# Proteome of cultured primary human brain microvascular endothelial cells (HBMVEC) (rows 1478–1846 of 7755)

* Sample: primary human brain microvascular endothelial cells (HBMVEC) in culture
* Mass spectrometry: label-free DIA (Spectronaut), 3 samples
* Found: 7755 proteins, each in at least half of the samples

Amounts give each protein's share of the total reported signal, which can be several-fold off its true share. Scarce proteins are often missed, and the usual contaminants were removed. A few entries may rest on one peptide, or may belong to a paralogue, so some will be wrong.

PCYT1A (Choline-phosphate cytidylyltransferase A): 100 ppm; SEC61A2 (Protein transport protein Sec61 subunit alpha isoform 2): 100 ppm; BCCIP (BRCA2 and CDKN1A-interacting protein): 100 ppm; CCDC47 (PAT complex subunit CCDC47): 100 ppm; STAT3 (Signal transducer and activator of transcription 3): 100 ppm; AP3D1 (AP-3 complex subunit delta-1): 100 ppm; DCTN1 (Dynactin subunit 1): 100 ppm; TMEM209 (Transmembrane protein 209): 100 ppm; CD81 (CD81 antigen): 100 ppm; NSDHL (Sterol-4-alpha-carboxylate 3-dehydrogenase, decarboxylating): 100 ppm; CLTB (Clathrin light chain B): 100 ppm.
XRN2 (5'-3' exoribonuclease 2): 100 ppm; TMEM245 (Transmembrane protein 245): 100 ppm; DST (Dystonin): 100 ppm; FNDC3A (Fibronectin type-III domain-containing protein 3A): 100 ppm; PWP1 (Periodic tryptophan protein 1 homolog): 100 ppm; CPSF6 (Cleavage and polyadenylation specificity factor subunit 6): 100 ppm; LUZP1 (Leucine zipper protein 1): 100 ppm; FAM114A1 (Protein NOXP20): 100 ppm; AARS1 (Alanine--tRNA ligase, cytoplasmic): 100 ppm; URB2 (Unhealthy ribosome biogenesis protein 2 homolog): 100 ppm; UBXN4 (UBX domain-containing protein 4): 100 ppm.
TCEA1 (Transcription elongation factor A protein 1): 100 ppm; HMGCS1 (Hydroxymethylglutaryl-CoA synthase, cytoplasmic): 100 ppm; CYRIA (CYFIP-related Rac1 interactor A): 100 ppm; TOMM20 (Mitochondrial import receptor subunit TOM20 homolog): 100 ppm; NHERF2 (Na(+)/H(+) exchange regulatory cofactor NHE-RF2): 100 ppm; P4HA2 (Prolyl 4-hydroxylase subunit alpha-2): 99 ppm; BCAR1 (Breast cancer anti-estrogen resistance protein 1): 99 ppm; SNRPD1 (Small nuclear ribonucleoprotein Sm D1): 99 ppm; DMD (Dystrophin): 99 ppm; RBM15 (RNA-binding protein 15): 99 ppm; OVCA2 (Esterase OVCA2): 99 ppm.
ACACA (Acetyl-CoA carboxylase 1): 99 ppm; MGST1 (Microsomal glutathione S-transferase 1): 99 ppm; ATXN10 (Ataxin-10): 99 ppm; RBM25 (RNA-binding protein 25): 99 ppm; DLD (Dihydrolipoyl dehydrogenase, mitochondrial): 98 ppm; MRPL49 (Large ribosomal subunit protein mL49): 98 ppm; SRRT (Serrate RNA effector molecule homolog): 98 ppm; MAP2K1 (Dual specificity mitogen-activated protein kinase kinase 1): 98 ppm; RAP2C (Ras-related protein Rap-2c): 98 ppm; NIPSNAP2 (Protein NipSnap homolog 2): 98 ppm; NPM3 (Nucleoplasmin-3): 98 ppm.
TMED4 (Transmembrane emp24 domain-containing protein 4): 98 ppm; ACAA2 (3-ketoacyl-CoA thiolase, mitochondrial): 98 ppm; NUP98 (Nuclear pore complex protein Nup98-Nup96): 98 ppm; CD47 (Leukocyte surface antigen CD47): 98 ppm; ZNF326 (DBIRD complex subunit ZNF326): 98 ppm; MTR (Methionine synthase): 97 ppm; RAB3D (Ras-related protein Rab-3D): 97 ppm; RHEB (GTP-binding protein Rheb): 97 ppm; SAE1 (SUMO-activating enzyme subunit 1): 97 ppm; SNX12 (Sorting nexin-12): 97 ppm; DNAJC8 (DnaJ homolog subfamily C member 8): 97 ppm.
PSMB3 (Proteasome subunit beta type-3): 97 ppm; SLC25A12 (Electrogenic aspartate/glutamate antiporter SLC25A12, mitochondrial): 97 ppm; DYNLL1 (Dynein light chain 1, cytoplasmic): 97 ppm; FAF2 (FAS-associated factor 2): 97 ppm; ROCK1 (Rho-associated protein kinase 1): 97 ppm; GMFB (Glia maturation factor beta): 97 ppm; ENOPH1 (Enolase-phosphatase E1): 97 ppm; PUS7 (Pseudouridylate synthase 7 homolog): 97 ppm; RAB8B (Ras-related protein Rab-8B): 97 ppm; CUL4B (Cullin-4B): 97 ppm; GSS (Glutathione synthetase): 96 ppm.
YIF1A (Protein YIF1A): 96 ppm; EEA1 (Early endosome antigen 1): 96 ppm; IDI1 (Isopentenyl-diphosphate Delta-isomerase 1): 96 ppm; ACO1 (Cytoplasmic aconitate hydratase): 96 ppm; GFUS (GDP-L-fucose synthase): 96 ppm; KPNA1 (Importin subunit alpha-5): 96 ppm; MRPL32 (Large ribosomal subunit protein bL32m): 96 ppm; ATP6V1E1 (V-type proton ATPase subunit E 1): 96 ppm; PLCG1 (1-phosphatidylinositol 4,5-bisphosphate phosphodiesterase gamma-1): 96 ppm; UQCRQ (Cytochrome b-c1 complex subunit 8): 96 ppm; ABCF2 (ATP-binding cassette sub-family F member 2): 96 ppm.
ARFGAP1 (ADP-ribosylation factor GTPase-activating protein 1): 96 ppm; DRG1 (Developmentally-regulated GTP-binding protein 1): 96 ppm; PSMD14 (26S proteasome non-ATPase regulatory subunit 14): 96 ppm; CHAMP1 (Chromosome alignment-maintaining phosphoprotein 1): 96 ppm; RPL22L1 (Ribosomal protein eL22-like): 96 ppm; PCBP3 (Poly(rC)-binding protein 3): 96 ppm; UNC45A (Protein unc-45 homolog A): 95 ppm; NAT10 (RNA cytidine acetyltransferase): 95 ppm; PAPSS2 (Bifunctional 3'-phosphoadenosine 5'-phosphosulfate synthase 2): 95 ppm; TGOLN2 (Trans-Golgi network integral membrane protein 2): 95 ppm; NDUFA2 (NADH dehydrogenase [ubiquinone] 1 alpha subcomplex subunit 2): 95 ppm.
TRMT112 (Multifunctional methyltransferase subunit TRM112-like protein): 95 ppm; ARAF (Serine/threonine-protein kinase A-Raf): 95 ppm; JAM3 (Junctional adhesion molecule C): 95 ppm; IMPA1 (Inositol monophosphatase 1): 95 ppm; CARD6 (Caspase recruitment domain-containing protein 6): 95 ppm; RPS29 (Small ribosomal subunit protein uS14): 95 ppm; CPXM1 (Probable carboxypeptidase X1): 95 ppm; CLEC14A (C-type lectin domain family 14 member A): 95 ppm; DPM3 (Dolichol-phosphate mannosyltransferase subunit 3): 95 ppm; LRRFIP1 (Leucine-rich repeat flightless-interacting protein 1): 95 ppm; NAE1 (NEDD8-activating enzyme E1 regulatory subunit): 95 ppm.
CZIB (CXXC motif containing zinc binding protein): 95 ppm; SNAP29 (Synaptosomal-associated protein 29): 95 ppm; IFITM2 (Interferon-induced transmembrane protein 2): 94 ppm; SF3B4 (Splicing factor 3B subunit 4): 94 ppm; AGK (Acylglycerol kinase, mitochondrial): 94 ppm; PPP1CC (Serine/threonine-protein phosphatase PP1-gamma catalytic subunit): 94 ppm; IARS2 (Isoleucine--tRNA ligase, mitochondrial): 94 ppm; SPTLC2 (Serine palmitoyltransferase 2): 94 ppm; WDR43 (WD repeat-containing protein 43): 94 ppm; FBXO39 (F-box only protein 39): 93 ppm; PYGL (Glycogen phosphorylase, liver form): 93 ppm.
DDX46 (Probable ATP-dependent RNA helicase DDX46): 93 ppm; NIT2 (Omega-amidase NIT2): 93 ppm; CHMP5 (Charged multivesicular body protein 5): 93 ppm; PI4K2A (Phosphatidylinositol 4-kinase type 2-alpha): 93 ppm; STAB1 (Stabilin-1): 93 ppm; GALNT2 (Polypeptide N-acetylgalactosaminyltransferase 2): 93 ppm; AP2M1 (AP-2 complex subunit mu): 93 ppm; SLC16A3 (Monocarboxylate transporter 4): 93 ppm; NDUFS2 (NADH dehydrogenase [ubiquinone] iron-sulfur protein 2, mitochondrial): 93 ppm; NECTIN2 (Nectin-2): 93 ppm; PDCD10 (Programmed cell death protein 10): 93 ppm.
JADE2 (E3 ubiquitin-protein ligase Jade-2): 92 ppm; PCNP (PEST proteolytic signal-containing nuclear protein): 92 ppm; PFKM (ATP-dependent 6-phosphofructokinase, muscle type): 92 ppm; MTCH2 (Mitochondrial carrier homolog 2): 92 ppm; SF3A3 (Splicing factor 3A subunit 3): 92 ppm; SMARCA5 (SWI/SNF-related matrix-associated actin-dependent regulator of chromatin subfamily A member 5): 92 ppm; TGFB1I1 (Transforming growth factor beta-1-induced transcript 1 protein): 92 ppm; POLR2B (DNA-directed RNA polymerase II subunit RPB2): 92 ppm; AIFM1 (Apoptosis-inducing factor 1, mitochondrial): 92 ppm; TOMM70 (Mitochondrial import receptor subunit TOM70): 92 ppm; CD151 (CD151 antigen): 92 ppm.
MCM7 (DNA replication licensing factor MCM7): 92 ppm; SEC24B (Protein transport protein Sec24B): 92 ppm; CEP170 (Centrosomal protein of 170 kDa): 92 ppm; HMOX2 (Heme oxygenase 2): 92 ppm; COA6 (Cytochrome c oxidase assembly factor 6 homolog): 91 ppm; AP2A2 (AP-2 complex subunit alpha-2): 91 ppm; SKI (Ski oncogene): 91 ppm; FAM120A (Constitutive coactivator of PPAR-gamma-like protein 1): 91 ppm; BLVRA (Biliverdin reductase A): 91 ppm; RRAS (Ras-related protein R-Ras): 91 ppm; ZRANB2 (Zinc finger Ran-binding domain-containing protein 2): 91 ppm.
JAK1 (Tyrosine-protein kinase JAK1): 91 ppm; SNX17 (Sorting nexin-17): 91 ppm; TBL3 (Transducin beta-like protein 3): 91 ppm; USP39 (Ubiquitin carboxyl-terminal hydrolase 39): 91 ppm; NUP62 (Nuclear pore glycoprotein p62): 91 ppm; PRRC2C (Protein PRRC2C): 91 ppm; FKBP9 (Peptidyl-prolyl cis-trans isomerase FKBP9): 90 ppm; LUC7L3 (Luc7-like protein 3): 90 ppm; NDUFV1 (NADH dehydrogenase [ubiquinone] flavoprotein 1, mitochondrial): 90 ppm; MRPL37 (Large ribosomal subunit protein mL37): 90 ppm; ADK (Adenosine kinase): 90 ppm.
SEC23IP (SEC23-interacting protein): 90 ppm; RDH11 (Retinol dehydrogenase 11): 90 ppm; GNAQ (Guanine nucleotide-binding protein G(q) subunit alpha): 90 ppm; FERMT2 (Fermitin family homolog 2): 90 ppm; SVIP (Small VCP/p97-interacting protein): 90 ppm; CHMP6 (Charged multivesicular body protein 6): 90 ppm; SRRM1 (Serine/arginine repetitive matrix protein 1): 90 ppm; PITPNB (Phosphatidylinositol transfer protein beta isoform): 90 ppm; GRPEL1 (GrpE protein homolog 1, mitochondrial): 90 ppm; CERS2 (Ceramide synthase 2): 90 ppm; MAGOHB (Protein mago nashi homolog 2): 90 ppm.
ZNF428 (Zinc finger protein 428): 89 ppm; BAZ1B (Tyrosine-protein kinase BAZ1B): 89 ppm; ZPR1 (Zinc finger protein ZPR1): 89 ppm; RRP1B (Ribosomal RNA processing protein 1 homolog B): 89 ppm; AAK1 (AP2-associated protein kinase 1): 89 ppm; CYRIB (CYFIP-related Rac1 interactor B): 89 ppm; FBLIM1 (Filamin-binding LIM protein 1): 89 ppm; MOB1B/MOB1A (MOB kinase activator 1B): 89 ppm; NDUFA12 (NADH dehydrogenase [ubiquinone] 1 alpha subcomplex subunit 12): 89 ppm; PXDN (Peroxidasin homolog): 89 ppm; UFL1 (E3 UFM1-protein ligase 1): 89 ppm.
RIMOC1 (RAB7A-interacting MON1-CCZ1 complex subunit 1): 89 ppm; CSNK2A2 (Casein kinase II subunit alpha'): 89 ppm; PEF1 (Peflin): 89 ppm; AAMDC (Mth938 domain-containing protein): 89 ppm; MMRN2 (Multimerin-2): 89 ppm; YLPM1 (YLP motif-containing protein 1): 89 ppm; SKIC8 (Superkiller complex protein 8): 89 ppm; TXNRD2 (Thioredoxin reductase 2, mitochondrial): 89 ppm; STK24 (Serine/threonine-protein kinase 24): 89 ppm; SCFD1 (Sec1 family domain-containing protein 1): 88 ppm; PKN1 (Serine/threonine-protein kinase N1): 88 ppm.
NAIF1 (Nuclear apoptosis-inducing factor 1): 88 ppm; PKN2 (Serine/threonine-protein kinase N2): 88 ppm; LRRK1 (Leucine-rich repeat serine/threonine-protein kinase 1): 88 ppm; MRPL58 (Large ribosomal subunit protein mL62): 88 ppm; SNRPB2 (U2 small nuclear ribonucleoprotein B''): 88 ppm; PRCP (Lysosomal Pro-X carboxypeptidase): 88 ppm; ACOT9 (Acyl-coenzyme A thioesterase 9, mitochondrial): 88 ppm; NDUFB11 (NADH dehydrogenase [ubiquinone] 1 beta subcomplex subunit 11, mitochondrial): 88 ppm; URM1 (Ubiquitin-related modifier 1): 88 ppm; IPO9 (Importin-9): 88 ppm; RANBP6 (Ran-binding protein 6): 88 ppm.
PRPF3 (U4/U6 small nuclear ribonucleoprotein Prp3): 88 ppm; EDC4 (Enhancer of mRNA-decapping protein 4): 88 ppm; TMEM165 (Putative divalent cation/proton antiporter TMEM165): 88 ppm; PTPN11 (Tyrosine-protein phosphatase non-receptor type 11): 88 ppm; GSPT1 (Eukaryotic peptide chain release factor GTP-binding subunit ERF3A): 88 ppm; CAT (Catalase): 88 ppm; SOD2 (Superoxide dismutase [Mn], mitochondrial): 87 ppm; SCAMP3 (Secretory carrier-associated membrane protein 3): 87 ppm; PTGS1 (Prostaglandin G/H synthase 1): 87 ppm; PMPCB (Mitochondrial-processing peptidase subunit beta): 87 ppm; RPL37A (Large ribosomal subunit protein eL43): 87 ppm.
RANBP2 (E3 SUMO-protein ligase RanBP2): 87 ppm; NAXE (NAD(P)H-hydrate epimerase): 87 ppm; ATP2B1 (Plasma membrane calcium-transporting ATPase 1): 87 ppm; SRP19 (Signal recognition particle 19 kDa protein): 87 ppm; NAPG (Gamma-soluble NSF attachment protein): 87 ppm; NDUFA13 (NADH dehydrogenase [ubiquinone] 1 alpha subcomplex subunit 13): 87 ppm; RAPH1 (Ras-associated and pleckstrin homology domains-containing protein 1): 87 ppm; SLK (STE20-like serine/threonine-protein kinase): 87 ppm; MSI2 (RNA-binding protein Musashi homolog 2): 87 ppm; TMEM97 (Sigma intracellular receptor 2): 87 ppm; TIPRL (TIP41-like protein): 87 ppm.
NDUFB8 (NADH dehydrogenase [ubiquinone] 1 beta subcomplex subunit 8, mitochondrial): 87 ppm; WASHC2A (WASH complex subunit 2A): 87 ppm; TMEM33 (Transmembrane protein 33): 87 ppm; RPRD1B (Regulation of nuclear pre-mRNA domain-containing protein 1B): 87 ppm; SPARC (SPARC): 86 ppm; EFEMP1 (EGF-containing fibulin-like extracellular matrix protein 1): 86 ppm; PPID (Peptidyl-prolyl cis-trans isomerase D): 86 ppm; EMC7 (Endoplasmic reticulum membrane protein complex subunit 7): 86 ppm; NPTN (Neuroplastin): 86 ppm; EMCN (Endomucin): 86 ppm; NUDCD2 (NudC domain-containing protein 2): 86 ppm.
TMX2 (Thioredoxin-related transmembrane protein 2): 86 ppm; IPO4 (Importin-4): 86 ppm; CDK17 (Cyclin-dependent kinase 17): 86 ppm; ECPAS (Proteasome adapter and scaffold protein ECM29): 86 ppm; NAA15 (N-alpha-acetyltransferase 15, NatA auxiliary subunit): 86 ppm; CHERP (Calcium homeostasis endoplasmic reticulum protein): 86 ppm; SORD (Sorbitol dehydrogenase): 86 ppm; PRPS1 (Ribose-phosphate pyrophosphokinase 1): 86 ppm; HIBADH (3-hydroxyisobutyrate dehydrogenase, mitochondrial): 86 ppm; TKTL1 (Transketolase-like protein 1): 86 ppm; CARS1 (Cysteine--tRNA ligase, cytoplasmic): 85 ppm.
TNS1 (Tensin-1): 85 ppm; EXOSC3 (Exosome complex component RRP40): 85 ppm; ACAD9 (Complex I assembly factor ACAD9, mitochondrial): 85 ppm; Q6ZSR9 (Uncharacterized protein FLJ45252): 85 ppm; MAP1S (Microtubule-associated protein 1S): 85 ppm; GTF2F2 (General transcription factor IIF subunit 2): 85 ppm; SYNPO (Synaptopodin): 85 ppm; PPP3CA (Protein phosphatase 3 catalytic subunit alpha): 85 ppm; NCBP2 (Nuclear cap-binding protein subunit 2): 85 ppm; WBP11 (WW domain-binding protein 11): 85 ppm; NUP214 (Nuclear pore complex protein Nup214): 85 ppm.
PHF5A (PHD finger-like domain-containing protein 5A): 85 ppm; SRSF10 (Serine/arginine-rich splicing factor 10): 84 ppm; STIM1 (Stromal interaction molecule 1): 84 ppm; STRN (Striatin): 84 ppm; CDK11B (Cyclin-dependent kinase 11B): 84 ppm; ABI3 (ABI gene family member 3): 84 ppm; HCFC1 (Host cell factor 1): 84 ppm; MAP3K5 (Mitogen-activated protein kinase kinase kinase 5): 84 ppm; STAU1 (Double-stranded RNA-binding protein Staufen homolog 1): 84 ppm; ANKHD1 (Ankyrin repeat and KH domain-containing protein 1): 84 ppm; ERLIN1 (Erlin-1): 84 ppm.
DENND4C (DENN domain-containing protein 4C): 84 ppm; ENSA (Alpha-endosulfine): 84 ppm; VPS26B (Vacuolar protein sorting-associated protein 26B): 84 ppm; MTX1 (Metaxin-1): 84 ppm; ELMO2 (Engulfment and cell motility protein 2): 84 ppm; SLC16A1 (Monocarboxylate transporter 1): 84 ppm; NIFK (MKI67 FHA domain-interacting nucleolar phosphoprotein): 84 ppm; GNPDA1 (Glucosamine-6-phosphate deaminase 1): 84 ppm; VBP1 (Prefoldin subunit 3): 84 ppm; DCTPP1 (dCTP pyrophosphatase 1): 83 ppm; MOB4 (MOB-like protein phocein): 83 ppm.
SUSD5 (Sushi domain-containing protein 5): 83 ppm; GAPVD1 (GTPase-activating protein and VPS9 domain-containing protein 1): 83 ppm; LRRFIP2 (Leucine-rich repeat flightless-interacting protein 2): 83 ppm; LGALS3 (Galectin-3): 83 ppm; GALK1 (Galactokinase): 83 ppm; ATP5IF1 (ATPase inhibitor, mitochondrial): 83 ppm; FKBP11 (Peptidyl-prolyl cis-trans isomerase FKBP11): 83 ppm; OSTF1 (Osteoclast-stimulating factor 1): 83 ppm; BCAS2 (Pre-mRNA-splicing factor SPF27): 83 ppm; NAA50 (N-alpha-acetyltransferase 50): 83 ppm; KPNA6 (Importin subunit alpha-7): 83 ppm.
PPP1R12A (Protein phosphatase 1 regulatory subunit 12A): 83 ppm; SNRPGP15/SNRPG (Putative small nuclear ribonucleoprotein G-like protein 15): 83 ppm; SMC1A (Structural maintenance of chromosomes protein 1A): 83 ppm; PDCL3 (Phosducin-like protein 3): 83 ppm; MT-ATP8 (ATP synthase F(0) complex subunit 8): 83 ppm; MRPL9 (Large ribosomal subunit protein bL9m): 82 ppm; HACL1 (2-hydroxyacyl-CoA lyase 1): 82 ppm; EPS15L1 (Epidermal growth factor receptor substrate 15-like 1): 82 ppm; GIMAP4 (GTPase IMAP family member 4): 82 ppm; TCOF1 (Treacle protein): 82 ppm; AMPD2 (AMP deaminase 2): 82 ppm.
EFL1 (Elongation factor-like GTPase 1): 82 ppm; DAPK1 (Death-associated protein kinase 1): 82 ppm; TCERG1 (Transcription elongation regulator 1): 82 ppm; CD93 (Complement component C1q receptor): 82 ppm; ACOX1 (Peroxisomal acyl-coenzyme A oxidase 1): 82 ppm; SRSF5 (Serine/arginine-rich splicing factor 5): 82 ppm; MPST (3-mercaptopyruvate sulfurtransferase): 82 ppm; PPT1 (Palmitoyl-protein thioesterase 1): 82 ppm; RAVER1 (Ribonucleoprotein PTB-binding 1): 82 ppm; ATG3 (Ubiquitin-like-conjugating enzyme ATG3): 82 ppm; SEC16A (Protein transport protein Sec16A): 82 ppm.
FKBP8 (Peptidyl-prolyl cis-trans isomerase FKBP8): 82 ppm; MRPS23 (Small ribosomal subunit protein mS23): 81 ppm; NUP133 (Nuclear pore complex protein Nup133): 81 ppm; DDX19A (ATP-dependent RNA helicase DDX19A): 81 ppm; EMC2 (ER membrane protein complex subunit 2): 81 ppm; COG6 (Conserved oligomeric Golgi complex subunit 6): 81 ppm; SDHA (Succinate dehydrogenase [ubiquinone] flavoprotein subunit, mitochondrial): 81 ppm; DUSP3 (Dual specificity protein phosphatase 3): 81 ppm; LPCAT1 (Lysophosphatidylcholine acyltransferase 1): 81 ppm; PPP1R9B (Neurabin-2): 81 ppm; DHFR (Dihydrofolate reductase): 81 ppm.
VPS29 (Vacuolar protein sorting-associated protein 29): 81 ppm; SULT1B1 (Sulfotransferase 1B1): 80 ppm; NPLOC4 (Nuclear protein localization protein 4 homolog): 80 ppm; CDKN2AIPNL (CDKN2AIP N-terminal-like protein): 80 ppm; GRSF1 (G-rich sequence factor 1): 80 ppm; CPSF7 (Cleavage and polyadenylation specificity factor subunit 7): 80 ppm; TUBG2 (Tubulin gamma-2 chain): 80 ppm; SORBS2 (Sorbin and SH3 domain-containing protein 2): 80 ppm; COPS6 (COP9 signalosome complex subunit 6): 80 ppm; ENO2 (Gamma-enolase): 80 ppm; POM121C (Nuclear envelope pore membrane protein POM 121C): 80 ppm.
RPTOR (Regulatory-associated protein of mTOR): 79 ppm; FHOD1 (FH1/FH2 domain-containing protein 1): 79 ppm; SERPINB1 (Leukocyte elastase inhibitor): 79 ppm; SMARCE1 (SWI/SNF-related matrix-associated actin-dependent regulator of chromatin subfamily E member 1): 79 ppm; SLC25A11 (Mitochondrial 2-oxoglutarate/malate carrier protein): 79 ppm; H1-10 (Histone H1.10): 79 ppm; MRPL14 (Large ribosomal subunit protein uL14m): 79 ppm; RPA3 (Replication protein A 14 kDa subunit): 79 ppm; NUCB2 (Nucleobindin-2): 79 ppm; RP2 (Protein XRP2): 79 ppm; VPS16 (Vacuolar protein sorting-associated protein 16 homolog): 78 ppm.
ADAM15 (Disintegrin and metalloproteinase domain-containing protein 15): 78 ppm; NHP2 (H/ACA ribonucleoprotein complex subunit 2): 78 ppm; PPFIBP1 (Liprin-beta-1): 78 ppm; CAVIN3 (Caveolae-associated protein 3): 78 ppm; ERGIC1 (Endoplasmic reticulum-Golgi intermediate compartment protein 1): 78 ppm; DHX30 (ATP-dependent RNA helicase DHX30): 78 ppm; GNAI3 (Guanine nucleotide-binding protein G(i) subunit alpha-3): 78 ppm; LANCL1 (Glutathione S-transferase LANCL1): 78 ppm; SLC25A22 (Mitochondrial glutamate carrier 1): 78 ppm; FAM98B (Protein FAM98B): 78 ppm; HOOK3 (Protein Hook homolog 3): 78 ppm.
NUP88 (Nuclear pore complex protein Nup88): 78 ppm; LAMB2 (Laminin subunit beta-2): 78 ppm; PSMD10 (26S proteasome non-ATPase regulatory subunit 10): 78 ppm; LONP1 (Lon protease homolog, mitochondrial): 78 ppm; ARHGAP17 (Rho GTPase-activating protein 17): 78 ppm; INPP5F (Phosphatidylinositide phosphatase SAC2): 78 ppm; TRIP10 (Cdc42-interacting protein 4): 78 ppm; CHD4 (Chromodomain-helicase-DNA-binding protein 4): 77 ppm; CLPTM1 (Putative lipid scramblase CLPTM1): 77 ppm; WASF2 (Actin-binding protein WASF2): 77 ppm; MT-ATP6 (ATP synthase F(0) complex subunit a): 77 ppm.
EMG1 (Ribosomal RNA small subunit methyltransferase NEP1): 77 ppm; NUP155 (Nuclear pore complex protein Nup155): 77 ppm; SF1 (Splicing factor 1): 77 ppm; EIF4G3 (Eukaryotic translation initiation factor 4 gamma 3): 77 ppm; SMC4 (Structural maintenance of chromosomes protein 4): 77 ppm; TMEM126A (Transmembrane protein 126A): 77 ppm.